# Glycine max GLYMA_01G209400 (40S ribosomal protein S30)

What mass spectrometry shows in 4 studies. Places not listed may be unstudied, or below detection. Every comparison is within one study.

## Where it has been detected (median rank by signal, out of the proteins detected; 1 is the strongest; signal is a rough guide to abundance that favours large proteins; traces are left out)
- seed  rank 360 of 3500 (1 study)
- radicle  rank 500 of 3100 (1 study)
- tempeh (microbial community with Glycine max)  rank 410 of 1100 (1 study)
- root  rank 2200 of 5500 (1 study)

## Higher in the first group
- 50 mM CaCl2 vs water, in radicles of germinating soybean seeds: 1.8× (n=3)
- flooding (2 days) vs non-flooded, in wild type, in roots including hypocotyl of 4-day-old soybean seedlings, cultivar Enrei: 3× (n=3)
- flooding (2 days) vs non-flooded, in mutant line, in roots including hypocotyl of 4-day-old soybean seedlings, flooding-tolerant mutant line: 2.2× (n=3)